**Caenorhabditis elegans rab-6.2 – Ras-related protein rab-6.2 [Q22782]**

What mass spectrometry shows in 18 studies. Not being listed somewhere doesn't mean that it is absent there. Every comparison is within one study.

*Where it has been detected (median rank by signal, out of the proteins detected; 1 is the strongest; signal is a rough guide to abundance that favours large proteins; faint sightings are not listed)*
  L4 larva; rank 570 of 6000 (1 study)
  whole body; rank 950 of 5100 (5 studies, 500 to 2200)
  whole organism; rank 1000 of 5100 (3 studies, 500 to 2200)
  whole animal; rank 1100 of 5000 (3 studies, 150 to 2400)
  intestine; rank 800 of 1800 (1 study)
  dauer larva; rank 1100 of 3100 (1 study)
  young adult; rank 1600 of 5200 (2 studies, 960 to 2200)
  larva; rank 1300 of 3300 (1 study)
  gonad; rank 1200 of 2700 (1 study)

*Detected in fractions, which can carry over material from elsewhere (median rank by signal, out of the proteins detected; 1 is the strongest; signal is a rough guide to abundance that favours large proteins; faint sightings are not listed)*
  L4 larva, mitochondria; rank 260 of 5900 (1 study)
  whole-animal lysate, insoluble fraction; rank 540 of 2700 (1 study)
  whole-animal lysate, soluble fraction; rank 1000 of 4000 (1 study)

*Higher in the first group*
  single whole adult Caenorhabditis elegans worms; adult day 10 vs adult day 1: quantified only in Day 10 (n=10)

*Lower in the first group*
  whole adult C. elegans worms; daf-2(e1370) vs wild type, both at day 15 of adulthood: 1.7x (n=4)

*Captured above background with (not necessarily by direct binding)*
  TurboID proximity-labelling pull-downs from adult Caenorhabditis elegans; TurboID::NPP-14 pull-down vs TurboID::PIE-1 3'UTR control: 3.5x (n=3)

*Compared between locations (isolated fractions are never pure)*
  Caenorhabditis elegans; gonad vs intestine: 2.4x lower (n=3)